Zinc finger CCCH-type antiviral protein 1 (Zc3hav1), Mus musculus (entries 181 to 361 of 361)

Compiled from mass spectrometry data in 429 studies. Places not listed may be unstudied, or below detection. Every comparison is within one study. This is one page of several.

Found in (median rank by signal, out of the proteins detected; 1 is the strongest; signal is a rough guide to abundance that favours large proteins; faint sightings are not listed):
kidney glomerulus | #3900 of 8800 (1 study)
muscle stem cells | #3200 of 5900 (2 studies, 2700 to 3700)
cardiomyocytes | #3200 of 5500 (1 study)
brain | #3800 of 7700 (4 studies, 2800 to 5900)
alveolar macrophages | #2800 of 4000 (1 study)
C2C12 myotubes | #3200 of 5400 (2 studies, 2200 to 4200)
spermatogonia | #3400 of 5900 (2 studies, 2300 to 4500)
astrocytes | #3600 of 6800 (2 studies, 3000 to 4300)
kidney | #3400 of 5800 (12 studies, middle half 2800 to 3900)
diaphragm | #3500 of 6100 (1 study)
liver-recruited macrophages | #3000 of 4600 (1 study)
pancreas | #3900 of 7400 (2 studies, 3100 to 4600)
spinal cord neural stem cells | #3300 of 5400 (1 study)
aorta | #3100 of 4600 (2 studies)
sciatic nerve | #3900 of 7000 (3 studies, 3800 to 4400)
left ventricle | #3300 of 4900 (1 study)
tenocytes | #3700 of 6200 (1 study)
testis | #4100 of 7200 (1 study)
brain endothelial cells | #3600 of 5500 (3 studies, 1300 to 3700)
spinal cord stem cell cultures | #4400 of 7700 (1 study)
dorsal root ganglion | #5000 of 8800 (2 studies, 4700 to 5400)
neuroblastoma tumor | #5400 of 8200 (2 studies, 4300 to 6600)
thalamus | #5600 of 8800 (1 study)
hippocampus | #5800 of 8400 (1 study)

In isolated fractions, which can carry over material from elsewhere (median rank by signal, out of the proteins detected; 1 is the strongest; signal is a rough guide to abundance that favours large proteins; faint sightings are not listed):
B16-F10 cells, protein aggregates | #330 of 1400 (1 study)
bone marrow-derived dendritic cells, phagosomes | #480 of 2300 (1 study)
MH-S cells, extracellular vesicles | #740 of 4300 (1 study)
T-cell blasts, T-cell immunological synaptosomes | #700 of 3300 (1 study)
lung, extracellular vesicles | #800 of 3600 (1 study)
RAW264.7 cells, phagosomes | #750 of 2800 (1 study)
J774 macrophages, light membranes | #790 of 3100 (1 study)
T-cell blasts, exosomes | #860 of 3500 (1 study)
pluripotent stem cells, chromatin | #1100 of 5600 (1 study)
liver, post-nuclear supernatant | #1000 of 3800 (1 study)
brain endothelial cells, extracellular vesicles | #1400 of 4900 (1 study)
liver, cytoplasm | #1700 of 6600 (1 study)
C2C12 cells, cytoplasm | #1800 of 6900 (1 study)
liver, nuclear extract | #1900 of 6500 (1 study)
bone marrow, cytoplasm | #2100 of 7300 (1 study)
bone marrow, membranes | #2400 of 8500 (1 study)

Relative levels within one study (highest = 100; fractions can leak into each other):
liver 100, kidney 32, brain 26
thymus 100, spleen 67, lung 18
morula 100, 4-cell embryo 98, blastocyst 70, MII oocytes 54, down to late 2-cell embryo 25
liver 100, kidney 43, brain 27
small intestine 100, liver 85, spleen 64, large intestine 58, down to heart 23
paw skin 100, sciatic nerve 55, dorsal root ganglion 43, dorsal spinal cord 18
fractions of neural stem cells: nucleus 100, whole 13, cytosol 7
fractions of 4T1 cells: small extracellular vesicles 100, large extracellular vesicles 43, motile vesicles 33, blebbisomes 30, down to 2800 g pellet 24

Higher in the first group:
50 uM H2O2 for 12 h vs untreated, in mouse 661W photoreceptor-derived cells: 1.4× (n=3)
anti-CD40 + IL-4 (40 h) vs naive, in B cells purified from lymph nodes of adult C57BL/6 mice: 1.5× (n=3)
blastocyst vs full-grown oocyte, in blastocysts from C57BL/6J female x PWK/PhJ male mice, cultured in vitro from 8-cell embryos vs full-grown oocytes of C57BL/6J female mice: quantified only in Blastocyst (n=2)
LPS (10 ng/ml, 24 h) vs untreated, in bone marrow-derived macrophages differentiated in vitro with M-CSF from C57BL/6J mice: 1.6× (n=4)
NAE1 knockout vs wild type, in activated CD8+ T cells from mice: 1.5× (n=4)
wild-type C. rodentium-attached cells (6 dpi) vs uninfected, in EpCAM+ colonic epithelial cells sorted from distal colon of C57BL/6 mice: 1.4× (n=3)
CRM12 C. rodentium-attached cells (6 dpi) vs uninfected, in EpCAM+ colonic epithelial cells sorted from distal colon of C57BL/6 mice: 1.3× (n=3)
2i + LIF medium vs serum + LIF medium, in 46C mouse embryonic stem cells: 2.8× (n=2)
Lsd1 knockout vs wild type, in mouse CCE embryonic stem cells: 1.4× (n=4)
LPS (24 h) vs untreated, in wild type cells, in immortalized adult-derived mouse microglial (IMG) cells: 1.6× (n=3)
wild-type Citrobacter rodentium infection vs uninfected, in intestinal epithelial cells isolated from the colon of mice: 1.3× (n=2)
sepsis-associated acute kidney injury vs sepsis without kidney injury, both 24 h after LPS, in kidney of adult male C57BL/6 mice: 1.8× (n=6)
HPRT1 DsiRNA lipid nanoparticles vs no lipid nanoparticles, LDLR knockout, in liver of mice: 1.6× (n=3)
hepatocyte-specific Atg7 knockout vs control, in cytoplasmic fraction of livers from 3-month-old C57BL/6 mice: 1.8×
hepatocyte Atg7 knockout with p62 T352A vs control, in cytoplasmic fraction of livers from 3-month-old C57BL/6 mice: 2.2×
poly(I:C) (10 µg/ml, 24 h) vs untrained, in macrophages differentiated in culture from mouse Hoxb8 progenitors with M-CSF: 1.7× (n=4)
valinomycin vs vehicle, in mouse NIH-3T3 fibroblasts: 4.3× (n=3)
cerulein-induced acute pancreatitis vs sham, in pancreas of mice: 1.6× (n=6)
Ube2h conditional knockout vs wild type, in sorted blood reticulocytes of mice: 1.5× (n=3)
Ypel5 conditional knockout vs wild type, in sorted blood reticulocytes of mice: 1.4× (n=3)
Ube2h conditional knockout (Vav1-Cre) vs wild type, in sorted blood reticulocytes of mice: 1.7× (n=3)
Maea conditional knockout (Vav1-Cre) vs wild type, in sorted blood reticulocytes of mice: 1.8× (n=2)
early diplotene vs late pachytene spermatocytes, in sorted male germ cells from mouse testis: 350× (n=3)

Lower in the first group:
mTOR inhibitor (2 days) vs normal E4.5, in single pre-implantation mouse embryos: 1.9× (n=5)
mTOR inhibitor (5 days) vs normal E4.5, in single pre-implantation mouse embryos: 1.8× (n=4)
Zbed6 knockout vs wild type, in C2C12 mouse myoblast cells: 1.7×
24 h of epiblast-like cell induction vs untreated, in mouse embryonic stem cells (E14TG2a) differentiated towards epiblast-like cells: 1.7× (n=4)
48 h of epiblast-like cell induction vs untreated, in mouse embryonic stem cells (E14TG2a) differentiated towards epiblast-like cells: 19× (n=4)
72 h of epiblast-like cell induction vs untreated, in mouse embryonic stem cells (E14TG2a) differentiated towards epiblast-like cells: 21× (n=4)
serum/LIF steady state vs 2iL ground state, in mouse E14Tg2a embryonic stem cells: 7.7× (n=3)
epiblast-like stem cells (72 h) vs 2iL ground state, in mouse E14Tg2a embryonic stem cells: 16× (n=3)
2iL to serum/LIF for 1 day vs 2iL, in mouse E14Tg2a embryonic stem cells: 1.5× (n=3)
2iL to serum/LIF for 3 days vs 2iL, in mouse E14Tg2a embryonic stem cells: 14× (n=3)
2iL to serum/LIF for 7 days vs 2iL, in mouse E14Tg2a embryonic stem cells: 6.8× (n=3)
XO vs XX wild type, in female 1.8 XX mouse embryonic stem cells: 2.1× (n=6)
wild-type LSD1 rescue vs Lsd1 knockout, in mouse CCE embryonic stem cells: 1.4× (n=4)
96 h vs 0 h, in mouse embryonic stem cell-derived gastruloids: 3.1× (n=3)
120 h vs 0 h, in mouse embryonic stem cell-derived gastruloids: 2.4× (n=3)
72 h vs 0 h, in mouse embryonic stem cell-derived gastruloids: 2× (n=3)
liver-specific Lonp1 knockout vs wild type, in liver of mice: 1.5× (n=3)
valinomycin with oleic acid vs valinomycin alone, in mouse NIH-3T3 fibroblasts: 1.9× (n=3)

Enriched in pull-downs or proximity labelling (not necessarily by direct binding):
anti-EZH2 pull-down vs IgG control, in immunoprecipitates from the cytoplasmic fraction of mouse B16 melanoma cells: quantified only in EZH2 IP (n=3)
TurboID-expressing cells vs untransduced cells, both with biotin and PBS, in streptavidin pull-downs of biotinylated proteins from BV-2 mouse microglia expressing TurboID alone vs streptavidin pull-downs of biotinylated proteins from untransduced BV-2 mouse microglia: quantified only in TurboID PBS (n=3)
BirA*-Roquin-1 pull-down vs BirA* alone, in streptavidin pull-downs of BirA*-fusion proximity labeling in mouse embryonic fibroblasts (MEFs): 47× (n=4)
FLAG-Eif4a2 isoform 1 pull-down vs empty FLAG vector, in anti-FLAG pull-downs from Eif4a2-knockout mouse embryonic stem cells: 3.5× (n=3)
BRD2 (anti-mAID) pull-down vs IgG control, in anti-mAID pull-downs from nuclear extracts of mouse embryonic stem cells with endogenous BRD2-mAID-V5: 16× (n=3)
UV-crosslinked vs non-crosslinked oligo-dT pull-down, hypoxia, in oligo-dT pull-downs of mRNA-bound proteins from mouse mIMCD-3 cells: 2.4× (n=3)
5'tRF-Glu(CTC) mimic pull-down vs scrambled RNA pull-down, in RNA pull-downs from mouse MIN6 insulinoma cells: 4.8× (n=4)
wild-type SFPQ pull-down vs empty vector, in co-immunoprecipitations from mouse N2A cells expressing HA-tagged human SFPQ variants or empty vector: 2.1× (n=4)
altSFPQ pull-down vs empty vector, in co-immunoprecipitations from mouse N2A cells expressing HA-tagged human SFPQ variants or empty vector: 2.2× (n=4)
Biotin-pd7SK pull-down vs scrambled Biotin-scr control, in streptavidin pull-downs with biotinylated RNA oligonucleotides from lysate of mouse NSC-34 cells: 3.1× (n=3)
RNA:ISD hybrid vs single-stranded ISD DNA, in nucleic acid affinity pull-downs from lysates of mouse RAW 264.7 macrophages: 4× (n=4)
5' triphosphate ssRNA vs 5' hydroxyl ssRNA, in nucleic acid affinity pull-downs from lysates of mouse RAW 264.7 macrophages: 12× (n=4)
5' cap ssRNA vs 5' hydroxyl ssRNA, in nucleic acid affinity pull-downs from lysates of mouse RAW 264.7 macrophages: 2.5× (n=4)
5' cap0 ssRNA vs 5' hydroxyl ssRNA, in nucleic acid affinity pull-downs from lysates of mouse RAW 264.7 macrophages: 3.2× (n=4)

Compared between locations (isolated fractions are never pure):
MoVes vs small EVs, in extracellular vesicles from mouse 4T1 breast cancer cells: 2.7× lower (n=3)
kidney vs brain, in Mus musculus: 1.6× higher (n=2)
kidney vs liver, ZT4, in Mus musculus nuclear extract: 4× lower (n=3)
kidney vs liver, ZT7, in Mus musculus nuclear extract: 5.4× lower (n=3)
kidney vs liver, ZT10, in Mus musculus nuclear extract: 4.1× lower (n=3)
left atrium vs left ventricle, in heart tissue of mice: 3.6× higher (n=3)
liver vs brain, in Mus musculus: 3.8× higher (n=2)
liver vs brain, in Mus musculus: 3.7× higher (n=2)
lung vs liver, ZT7, in Mus musculus nuclear extract: 1.7× lower (n=3)
mesangial cells vs endothelial cells, in Mus musculus: 1.5× lower (n=5)
nucleus vs whole cell input, in mouse neural stem cells: 7.7× higher (n=4)
nucleus vs cytosol, in mouse neural stem cells: 14× higher (n=4)
podocytes vs endothelial cells, in Mus musculus: 2× lower (n=5)
preCFU-E vs preMegE, both wild type, in Mus musculus: 1.5× higher (n=3)
TIS vs parental cell lysate, in Mus musculus T-cell blasts: 1.9× higher (n=3)

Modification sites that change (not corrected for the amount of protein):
S257 phosphorylation (D3Z5I1): insulin stimulation vs no insulin, both untreated, in 3T3-L1 adipocytes differentiated in culture from fibroblasts: quantified only in control insulin (n=4)
S257 phosphorylation (Q3UPF5): LY2090314 (100 nM, 20 min) vs DMSO, in mouse 3T3-L1 adipocytes differentiated in culture: 3.4× higher (n=4)
S257 phosphorylation (Q3UPF5): EPO vs untreated, wild-type JAK2, in mouse Ba/F3 pro-B cells expressing JAK2: 3× lower (n=4)
S257 phosphorylation (Q3UPF5): ruxolitinib and EPO vs EPO alone, wild-type JAK2, in mouse Ba/F3 pro-B cells expressing JAK2: 2.9× higher (n=4)
S257 phosphorylation (D3Z5I1): 72 h of epiblast-like cell induction vs untreated, in mouse embryonic stem cells (E14TG2a) differentiated towards epiblast-like cells: quantified only in 0 min (n=4)
S269 phosphorylation (Q3UPF5): dexamethasone vs untreated, both unstimulated, in mouse 3T3-L1 adipocytes differentiated in culture: 2.4× lower (n=4)
S269 phosphorylation (Q3UPF5): EPO vs untreated, wild-type JAK2, in mouse Ba/F3 pro-B cells expressing JAK2: 2.9× lower (n=4)
S269 phosphorylation (Q3UPF5): ruxolitinib and EPO vs EPO alone, wild-type JAK2, in mouse Ba/F3 pro-B cells expressing JAK2: 2.1× higher (n=4)
S269 phosphorylation (D3Z5I1): 72 h of epiblast-like cell induction vs untreated, in mouse embryonic stem cells (E14TG2a) differentiated towards epiblast-like cells: quantified only in 0 min (n=4)
S269 and/or S273 phosphorylation (Q3UPF5): hepatocyte-specific Lkb1 knockout vs wild type, refed state, in liver of adult male mice refed for 4 h after an 18 h fast: 6× higher (n=3)
S273 phosphorylation (Q3UPF5): insulin (100 nM, 10 min) vs no insulin, in control cells, in mouse 3T3-L1 adipocytes differentiated in culture: 2.8× higher (n=6)
S273 phosphorylation (Q3UPF5): insulin (100 nM, 10 min) vs no insulin, in dexamethasone-treated cells, in mouse 3T3-L1 adipocytes differentiated in culture: 2.1× higher (n=4)
S273 phosphorylation (Q3UPF5): insulin (100 nM, 10 min) vs no insulin, in TNF-treated cells, in mouse 3T3-L1 adipocytes differentiated in culture: 2.7× higher (n=4)
S273 phosphorylation (Q3UPF5): insulin (100 nM, 10 min) vs no insulin, in MPQ-treated cells, in mouse 3T3-L1 adipocytes differentiated in culture: 3.2× higher (n=4); this study has 2 more such comparisons
S273 phosphorylation (Q3UPF5): EPO vs untreated, wild-type JAK2, in mouse Ba/F3 pro-B cells expressing JAK2: 1.8× lower (n=4)
S273 phosphorylation (Q3UPF5): ruxolitinib and EPO vs EPO alone, wild-type JAK2, in mouse Ba/F3 pro-B cells expressing JAK2: 2.3× higher (n=4)
S273 phosphorylation (Q3UPF5): HBSS starvation (1 h) vs fed DMEM, in ULK1-re-expressing cells, in ULK1/ULK2 double knockout mouse embryonic fibroblasts: 1.7× lower (n=5)
S273 phosphorylation (Q3UPF5): Fgfr2 lacking exon 18 vs full-length Fgfr2, in mouse NMuMG mammary epithelial cells stably expressing the indicated construct: 1.6× higher (n=4)
S324 phosphorylation (Q3UPF5): TNF vs untreated, both insulin-stimulated, in mouse 3T3-L1 adipocytes differentiated in culture: 1.8× higher (n=4)
S324 phosphorylation (Q3UPF5): JAK2 V617F vs wild-type JAK2, both untreated, in mouse Ba/F3 pro-B cells expressing JAK2: 2.2× lower (n=4)
S324 phosphorylation (Q3UPF5): EPO vs untreated, wild-type JAK2, in mouse Ba/F3 pro-B cells expressing JAK2: 2.3× lower (n=4)
S324 phosphorylation (Q3UPF5): ruxolitinib and EPO vs EPO alone, wild-type JAK2, in mouse Ba/F3 pro-B cells expressing JAK2: 1.7× higher (n=4)
S324 phosphorylation (Q3UPF5): MEK inhibitor vs DMSO, in mouse Ba/F3 pro-B cells expressing JAK2 V617F: 2.3× higher (n=4)
S324 phosphorylation (D3Z5I1): 72 h of epiblast-like cell induction vs untreated, in mouse embryonic stem cells (E14TG2a) differentiated towards epiblast-like cells: quantified only in 0 min (n=4)
S324 phosphorylation (Q3UPF5): day 3 vs day 1 after plating, Erk1 R84H, in mouse NIH3T3 cell clones stably expressing human Erk1: 3.3× higher (n=3)
S344 phosphorylation (Q3UPF5): insulin (100 nM, 10 min) vs no insulin, in dexamethasone-treated cells, in mouse 3T3-L1 adipocytes differentiated in culture: 2× higher (n=4)
S344 phosphorylation (Q3UPF5): JAK2 V617F vs wild-type JAK2, both untreated, in mouse Ba/F3 pro-B cells expressing JAK2: 2.6× higher (n=4)
S344 phosphorylation (Q3UPF5): EPO vs untreated, wild-type JAK2, in mouse Ba/F3 pro-B cells expressing JAK2: 1.8× higher (n=4)
S344 phosphorylation (Q3UPF5): ruxolitinib and EPO vs EPO alone, wild-type JAK2, in mouse Ba/F3 pro-B cells expressing JAK2: 2.4× lower (n=4)
S344 phosphorylation (Q3UPF5): HBSS starvation (1 h) vs fed DMEM, in ULK1-re-expressing cells, in ULK1/ULK2 double knockout mouse embryonic fibroblasts: 4.1× lower (n=5)
S344 phosphorylation (D3Z5I1): 72 h of epiblast-like cell induction vs untreated, in mouse embryonic stem cells (E14TG2a) differentiated towards epiblast-like cells: quantified only in 0 min (n=4)
S347 phosphorylation (Q3UPF5): insulin (100 nM, 10 min) vs no insulin, in control cells, in mouse 3T3-L1 adipocytes differentiated in culture: 4.3× higher (n=6)
S347 phosphorylation (Q3UPF5): JAK2 V617F vs wild-type JAK2, both untreated, in mouse Ba/F3 pro-B cells expressing JAK2: 2.6× higher (n=4)
S347 phosphorylation (Q3UPF5): ruxolitinib and EPO vs EPO alone, wild-type JAK2, in mouse Ba/F3 pro-B cells expressing JAK2: 2.2× lower (n=4)
S350 phosphorylation (D3Z5I1): insulin stimulation vs no insulin, both untreated, in 3T3-L1 adipocytes differentiated in culture from fibroblasts: quantified only in control insulin (n=4)
S350 phosphorylation (Q3UPF5): insulin (100 nM, 10 min) vs no insulin, in control cells, in mouse 3T3-L1 adipocytes differentiated in culture: 3.5× higher (n=6)
S350 phosphorylation (Q3UPF5): insulin (100 nM, 10 min) vs no insulin, in dexamethasone-treated cells, in mouse 3T3-L1 adipocytes differentiated in culture: 5.1× higher (n=4)
S350 phosphorylation (Q3UPF5): insulin (100 nM, 10 min) vs no insulin, in TNF-treated cells, in mouse 3T3-L1 adipocytes differentiated in culture: 3.6× higher (n=4)
S350 phosphorylation (Q3UPF5): insulin (100 nM, 10 min) vs no insulin, in MPQ-treated cells, in mouse 3T3-L1 adipocytes differentiated in culture: 3.5× higher (n=4); this study has 2 more such comparisons
S350 phosphorylation (Q3UPF5): JAK2 V617F vs wild-type JAK2, both untreated, in mouse Ba/F3 pro-B cells expressing JAK2: 3.1× higher (n=4)
S350 phosphorylation (Q3UPF5): HBSS starvation (1 h) vs fed DMEM, in ULK1-re-expressing cells, in ULK1/ULK2 double knockout mouse embryonic fibroblasts: 4× lower (n=5)
S350 phosphorylation (Q3UPF5): day 3 vs day 1 after plating, Erk1 R84H, in mouse NIH3T3 cell clones stably expressing human Erk1: 1.7× lower (n=3)
S447 phosphorylation (Q3UPF5): human ULK1 re-expression vs vector control, both starved in HBSS, in ULK1/ULK2 double knockout mouse embryonic fibroblasts: 7× higher (n=5)
S490 phosphorylation (D3Z5I1): 72 h of epiblast-like cell induction vs untreated, in mouse embryonic stem cells (E14TG2a) differentiated towards epiblast-like cells: quantified only in 0 min (n=4)
S490 phosphorylation (Q3UPF5): Fgfr2 lacking exon 18 overexpression vs GFP, in mouse NMuMG mammary epithelial cells stably expressing the indicated construct: 1.9× higher (n=4)
S490 phosphorylation (Q3UPF5): Fgfr2 lacking exon 18 vs full-length Fgfr2, in mouse NMuMG mammary epithelial cells stably expressing the indicated construct: 1.6× higher (n=4)
S490 phosphorylation (Q3UPF5): Fgfr2 lacking exon 18 fused to Bicc1 vs full-length Fgfr2 fused to Bicc1, in mouse NMuMG mammary epithelial cells stably expressing the indicated construct: 1.7× higher (n=3)
S538 phosphorylation (Q3UPF5): MEK inhibitor vs DMSO, in mouse Ba/F3 pro-B cells expressing JAK2 V617F: 1.5× lower (n=4)
S538 phosphorylation (Q3UPF5): Ybx1 shRNA knockdown vs non-targeting shRNA, in mouse Ba/F3 pro-B cells expressing JAK2 V617F: 1.5× lower (n=4)
S538 phosphorylation (Q3UPF5): day 3 vs day 1 after plating, wild-type Erk1, in mouse NIH3T3 cell clones stably expressing human Erk1: 2.1× lower (n=3)
S553 phosphorylation (Q3UPF5): Ybx1 shRNA knockdown vs non-targeting shRNA, in mouse Ba/F3 pro-B cells expressing JAK2 V617F: 2.5× lower (n=4)
S553 phosphorylation (D3Z5I1): 72 h of epiblast-like cell induction vs untreated, in mouse embryonic stem cells (E14TG2a) differentiated towards epiblast-like cells: quantified only in 0 min (n=4)
S553 phosphorylation (D3Z5I1): pilocarpine-induced status epilepticus vs mock treatment, both 24 h after, diazepam given to both, in hippocampus of adult male C57BL/6N mice: 1.5× higher (n=4)
S564 phosphorylation (D3Z5I1): 72 h of epiblast-like cell induction vs untreated, in mouse embryonic stem cells (E14TG2a) differentiated towards epiblast-like cells: quantified only in 0 min (n=4)
S564 phosphorylation (Q3UPF5): p38a deletion (4-hydroxytamoxifen) vs ethanol vehicle, in mouse mammary tumour cells with a conditional p38a (Mapk14) allele, SILAC-labelled cultures, phosphopeptide-enriched: 1.8× higher (n=7)
S564 phosphorylation (Q3UPF5): BVD-523 vs no inhibitor, Erk1 R84S, day 3, in mouse NIH3T3 cell clones stably expressing human Erk1: 3.6× lower (n=3)
T263 phosphorylation (Q3UPF5): ruxolitinib and EPO vs EPO alone, wild-type JAK2, in mouse Ba/F3 pro-B cells expressing JAK2: 3.2× higher (n=4)
T263 phosphorylation (D3Z5I1): 30 min of epiblast-like cell induction vs untreated, in mouse embryonic stem cells (E14TG2a) differentiated towards epiblast-like cells: 13× higher (n=4)
T263 phosphorylation (D3Z5I1): 1 h of epiblast-like cell induction vs untreated, in mouse embryonic stem cells (E14TG2a) differentiated towards epiblast-like cells: 11× higher (n=4)
T263 phosphorylation (D3Z5I1): 72 h of epiblast-like cell induction vs untreated, in mouse embryonic stem cells (E14TG2a) differentiated towards epiblast-like cells: quantified only in 0 min (n=4)
T349 phosphorylation (Q3UPF5): insulin (100 nM, 10 min) vs no insulin, in control cells, in mouse 3T3-L1 adipocytes differentiated in culture: 4.3× higher (n=6)
T349 phosphorylation (D3Z5I1): 72 h of epiblast-like cell induction vs untreated, in mouse embryonic stem cells (E14TG2a) differentiated towards epiblast-like cells: quantified only in 0 min (n=4)
Y77 phosphotyrosine (Q3UPF5): Fgfr2 lacking exon 18 vs full-length Fgfr2, in mouse NMuMG mammary epithelial cells stably expressing the indicated construct: 2.4× higher (n=3)